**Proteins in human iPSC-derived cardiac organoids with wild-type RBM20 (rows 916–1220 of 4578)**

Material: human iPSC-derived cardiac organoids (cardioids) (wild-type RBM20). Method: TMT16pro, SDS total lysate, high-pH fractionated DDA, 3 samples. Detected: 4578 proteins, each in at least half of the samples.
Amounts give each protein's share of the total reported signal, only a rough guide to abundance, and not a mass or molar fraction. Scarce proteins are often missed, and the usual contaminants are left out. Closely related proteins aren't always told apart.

| rank | gene | amount (%) |
| --- | --- | --- |
| 916 | UNC45A | 0.021 |
| 917 | PSMA7 | 0.021 |
| 918 | API5 | 0.021 |
| 919 | GPC1 | 0.021 |
| 920 | CHMP4B | 0.021 |
| 921 | DHX30 | 0.021 |
| 922 | MME | 0.021 |
| 923 | SCARB2 | 0.021 |
| 924 | EPHX1 | 0.021 |
| 925 | PRKACA | 0.021 |
| 926 | NRP1 | 0.021 |
| 927 | ACTN1 | 0.021 |
| 928 | NUP133 | 0.021 |
| 929 | YWHAH | 0.021 |
| 930 | DHCR24 | 0.02 |
| 931 | ACIN1 | 0.02 |
| 932 | NES | 0.02 |
| 933 | CSNK2A2 | 0.02 |
| 934 | MTARC2 | 0.02 |
| 935 | PLRG1 | 0.02 |
| 936 | ANXA1 | 0.02 |
| 937 | DDX27 | 0.02 |
| 938 | TMEM43 | 0.02 |
| 939 | CAPN2 | 0.02 |
| 940 | RAB3GAP2 | 0.02 |
| 941 | ILF2 | 0.02 |
| 942 | SART3 | 0.02 |
| 943 | ADD3 | 0.02 |
| 944 | MRPS35 | 0.02 |
| 945 | ROR2 | 0.02 |
| 946 | SRSF4 | 0.02 |
| 947 | VARS1 | 0.02 |
| 948 | SNX5 | 0.02 |
| 949 | RPL18 | 0.02 |
| 950 | MFAP1 | 0.02 |
| 951 | CCDC124 | 0.02 |
| 952 | LAMP1 | 0.02 |
| 953 | IK | 0.02 |
| 954 | IPO9 | 0.02 |
| 955 | CPSF6 | 0.02 |
| 956 | SUPT5H | 0.02 |
| 957 | SARS1 | 0.02 |
| 958 | RALA | 0.02 |
| 959 | BTF3 | 0.02 |
| 960 | DIAPH1 | 0.02 |
| 961 | CYFIP1 | 0.02 |
| 962 | CPSF1 | 0.02 |
| 963 | RBM4 | 0.02 |
| 964 | SRL | 0.02 |
| 965 | FAF2 | 0.019 |
| 966 | SSR4 | 0.019 |
| 967 | FARSB | 0.019 |
| 968 | FBLN2 | 0.019 |
| 969 | CCDC93 | 0.019 |
| 970 | OXSR1 | 0.019 |
| 971 | MCM3 | 0.019 |
| 972 | SLC2A3 | 0.019 |
| 973 | ATP6V0A1 | 0.019 |
| 974 | ALDH3A2 | 0.019 |
| 975 | ARHGEF2 | 0.019 |
| 976 | SEC62 | 0.019 |
| 977 | SLC44A2 | 0.019 |
| 978 | GNAS | 0.019 |
| 979 | STAU1 | 0.019 |
| 980 | NBAS | 0.019 |
| 981 | ADD1 | 0.019 |
| 982 | ROCK1 | 0.019 |
| 983 | CTTN | 0.019 |
| 984 | UPF1 | 0.019 |
| 985 | ATP5PD | 0.019 |
| 986 | FXR1 | 0.019 |
| 987 | TCERG1 | 0.019 |
| 988 | SPG7 | 0.019 |
| 989 | SAP18 | 0.019 |
| 990 | CKB | 0.019 |
| 991 | RER1 | 0.019 |
| 992 | OLA1 | 0.019 |
| 993 | CUX1 | 0.019 |
| 994 | G3BP2 | 0.019 |
| 995 | FEN1 | 0.019 |
| 996 | CSPG4 | 0.019 |
| 997 | SMC2 | 0.019 |
| 998 | EMC7 | 0.018 |
| 999 | CENPV | 0.018 |
| 1000 | CLCA1 | 0.018 |
| 1001 | COX4I1 | 0.018 |
| 1002 | DNAJC8 | 0.018 |
| 1003 | KLC1 | 0.018 |
| 1004 | ACO1 | 0.018 |
| 1005 | NAP1L1 | 0.018 |
| 1006 | EFEMP2 | 0.018 |
| 1007 | SART1 | 0.018 |
| 1008 | DNAJB1 | 0.018 |
| 1009 | CAPRIN1 | 0.018 |
| 1010 | HDGFL2 | 0.018 |
| 1011 | DCHS1 | 0.018 |
| 1012 | SLC38A10 | 0.018 |
| 1013 | WNK1 | 0.018 |
| 1014 | HIP1 | 0.018 |
| 1015 | LRRC47 | 0.018 |
| 1016 | VIL1 | 0.018 |
| 1017 | SFRP2 | 0.018 |
| 1018 | SLC27A6 | 0.018 |
| 1019 | RUSF1 | 0.018 |
| 1020 | LNPK | 0.018 |
| 1021 | RAI14 | 0.018 |
| 1022 | NCKAP1 | 0.018 |
| 1023 | PYGL | 0.018 |
| 1024 | FKBP15 | 0.018 |
| 1025 | MDK | 0.018 |
| 1026 | CRYZ | 0.018 |
| 1027 | EXOC1 | 0.018 |
| 1028 | PSMB6 | 0.018 |
| 1029 | CLPB | 0.018 |
| 1030 | AGPS | 0.018 |
| 1031 | VPS35 | 0.018 |
| 1032 | ERLEC1 | 0.018 |
| 1033 | MAPK1 | 0.018 |
| 1034 | PPP1R12A | 0.018 |
| 1035 | GALNT1 | 0.018 |
| 1036 | IGFBP3 | 0.018 |
| 1037 | RBM10 | 0.018 |
| 1038 | RPL12 | 0.018 |
| 1039 | ERGIC3 | 0.018 |
| 1040 | TM9SF2 | 0.018 |
| 1041 | ACACA | 0.017 |
| 1042 | CCDC47 | 0.017 |
| 1043 | RAB21 | 0.017 |
| 1044 | HNRNPF | 0.017 |
| 1045 | POGZ | 0.017 |
| 1046 | DHCR7 | 0.017 |
| 1047 | GET3 | 0.017 |
| 1048 | JAM3 | 0.017 |
| 1049 | ABCB7 | 0.017 |
| 1050 | USP24 | 0.017 |
| 1051 | SCO1 | 0.017 |
| 1052 | APPL1 | 0.017 |
| 1053 | ZNF22 | 0.017 |
| 1054 | ALDH6A1 | 0.017 |
| 1055 | IVD | 0.017 |
| 1056 | RBM15 | 0.017 |
| 1057 | SNRPA1 | 0.017 |
| 1058 | SBDS | 0.017 |
| 1059 | AP3D1 | 0.017 |
| 1060 | MAP2K4 | 0.017 |
| 1061 | FECH | 0.017 |
| 1062 | RABGAP1 | 0.017 |
| 1063 | PPIA | 0.017 |
| 1064 | GBA1 | 0.017 |
| 1065 | PRKAR2B | 0.017 |
| 1066 | CRNKL1 | 0.017 |
| 1067 | NDUFA12 | 0.017 |
| 1068 | EPPK1 | 0.017 |
| 1069 | PRKAA1 | 0.017 |
| 1070 | NAPA | 0.017 |
| 1071 | CLGN | 0.017 |
| 1072 | MYL7 | 0.017 |
| 1073 | GNB2 | 0.017 |
| 1074 | NCOA5 | 0.017 |
| 1075 | FKBP8 | 0.017 |
| 1076 | NOP58 | 0.017 |
| 1077 | CASK | 0.017 |
| 1078 | CSDE1 | 0.017 |
| 1079 | RDH14 | 0.017 |
| 1080 | MRC2 | 0.017 |
| 1081 | ILK | 0.017 |
| 1082 | RABL3 | 0.017 |
| 1083 | ACOT13 | 0.017 |
| 1084 | P3H4 | 0.017 |
| 1085 | UTP14A | 0.017 |
| 1086 | TIMM50 | 0.017 |
| 1087 | PSMC3 | 0.017 |
| 1088 | MTA1 | 0.017 |
| 1089 | ALG9 | 0.017 |
| 1090 | TNPO1 | 0.017 |
| 1091 | ATP6V1D | 0.017 |
| 1092 | CD151 | 0.017 |
| 1093 | PDK1 | 0.017 |
| 1094 | CPT1A | 0.017 |
| 1095 | PLS3 | 0.017 |
| 1096 | TARDBP | 0.017 |
| 1097 | MYOZ2 | 0.017 |
| 1098 | ALCAM | 0.017 |
| 1099 | ARPC1A | 0.017 |
| 1100 | CLCC1 | 0.016 |
| 1101 | SQOR | 0.016 |
| 1102 | RPL38 | 0.016 |
| 1103 | NAT10 | 0.016 |
| 1104 | PSMD12 | 0.016 |
| 1105 | RANGAP1 | 0.016 |
| 1106 | PLXNA4 | 0.016 |
| 1107 | RAD21 | 0.016 |
| 1108 | ERAP1 | 0.016 |
| 1109 | THBS1 | 0.016 |
| 1110 | LDB3 | 0.016 |
| 1111 | BPNT2 | 0.016 |
| 1112 | PSPC1 | 0.016 |
| 1113 | PSMA1 | 0.016 |
| 1114 | MFGE8 | 0.016 |
| 1115 | ATP1B3 | 0.016 |
| 1116 | CDK6 | 0.016 |
| 1117 | TECR | 0.016 |
| 1118 | GBF1 | 0.016 |
| 1119 | PTPN23 | 0.016 |
| 1120 | ACTL6A | 0.016 |
| 1121 | ATIC | 0.016 |
| 1122 | SLC25A22 | 0.016 |
| 1123 | GNS | 0.016 |
| 1124 | ATP6AP1 | 0.016 |
| 1125 | CHID1 | 0.016 |
| 1126 | FLII | 0.016 |
| 1127 | UQCRQ | 0.016 |
| 1128 | PSMD5 | 0.016 |
| 1129 | HMGN3 | 0.016 |
| 1130 | SERPINB9 | 0.016 |
| 1131 | ALDOC | 0.016 |
| 1132 | TMCO1 | 0.016 |
| 1133 | MAP2K2 | 0.016 |
| 1134 | COL12A1 | 0.016 |
| 1135 | MTOR | 0.016 |
| 1136 | SSRP1 | 0.016 |
| 1137 | PSMD4 | 0.016 |
| 1138 | GPS1 | 0.016 |
| 1139 | WDR18 | 0.016 |
| 1140 | UGDH | 0.016 |
| 1141 | ME2 | 0.016 |
| 1142 | HMGN4 | 0.016 |
| 1143 | ABCF1 | 0.016 |
| 1144 | SRRM2 | 0.016 |
| 1145 | LMAN2 | 0.016 |
| 1146 | CDK11B | 0.016 |
| 1147 | EDC4 | 0.016 |
| 1148 | PRPF3 | 0.016 |
| 1149 | ATP6V0D1 | 0.016 |
| 1150 | RRS1 | 0.016 |
| 1151 | EPB41L2 | 0.016 |
| 1152 | PCDH7 | 0.016 |
| 1153 | MARS1 | 0.016 |
| 1154 | PROS1 | 0.016 |
| 1155 | C4A | 0.016 |
| 1156 | DDX6 | 0.016 |
| 1157 | CMAS | 0.016 |
| 1158 | DMBT1 | 0.016 |
| 1159 | LSS | 0.016 |
| 1160 | DNAJC7 | 0.016 |
| 1161 | RRP1 | 0.016 |
| 1162 | CCDC51 | 0.016 |
| 1163 | PRMT5 | 0.015 |
| 1164 | PDGFRB | 0.015 |
| 1165 | MGST3 | 0.015 |
| 1166 | RBMXL1 | 0.015 |
| 1167 | MTDH | 0.015 |
| 1168 | SDK2 | 0.015 |
| 1169 | MAD1L1 | 0.015 |
| 1170 | USP39 | 0.015 |
| 1171 | TGOLN2 | 0.015 |
| 1172 | STAG1 | 0.015 |
| 1173 | MAPRE1 | 0.015 |
| 1174 | MECP2 | 0.015 |
| 1175 | RPL22 | 0.015 |
| 1176 | NUP205 | 0.015 |
| 1177 | NME1 | 0.015 |
| 1178 | DDX21 | 0.015 |
| 1179 | PSMD8 | 0.015 |
| 1180 | EIF3J | 0.015 |
| 1181 | RCC1 | 0.015 |
| 1182 | RAB35 | 0.015 |
| 1183 | ALDH7A1 | 0.015 |
| 1184 | BPNT1 | 0.015 |
| 1185 | REEP5 | 0.015 |
| 1186 | NECTIN2 | 0.015 |
| 1187 | CNOT1 | 0.015 |
| 1188 | FDPS | 0.015 |
| 1189 | LUC7L2 | 0.015 |
| 1190 | SRSF10 | 0.015 |
| 1191 | FMOD | 0.015 |
| 1192 | PDCD11 | 0.015 |
| 1193 | CUL1 | 0.015 |
| 1194 | AGL | 0.015 |
| 1195 | EIF3D | 0.015 |
| 1196 | DDX24 | 0.015 |
| 1197 | PICALM | 0.015 |
| 1198 | PLEKHA7 | 0.015 |
| 1199 | STX5 | 0.015 |
| 1200 | NIPSNAP1 | 0.015 |
| 1201 | MOXD1 | 0.015 |
| 1202 | DPYSL3 | 0.015 |
| 1203 | PARVA | 0.015 |
| 1204 | TMEM65 | 0.015 |
| 1205 | ACADM | 0.015 |
| 1206 | SPON1 | 0.015 |
| 1207 | OXA1L | 0.015 |
| 1208 | SPTLC1 | 0.015 |
| 1209 | SYNE1 | 0.015 |
| 1210 | SMARCD3 | 0.015 |
| 1211 | RAP1B | 0.015 |
| 1212 | CROCC | 0.015 |
| 1213 | GALNT7 | 0.015 |
| 1214 | PRMT1 | 0.015 |
| 1215 | RO60 | 0.015 |
| 1216 | SEL1L | 0.015 |
| 1217 | ITGA6 | 0.015 |
| 1218 | CTHRC1 | 0.015 |
| 1219 | FREM2 | 0.015 |
| 1220 | DYSF | 0.015 |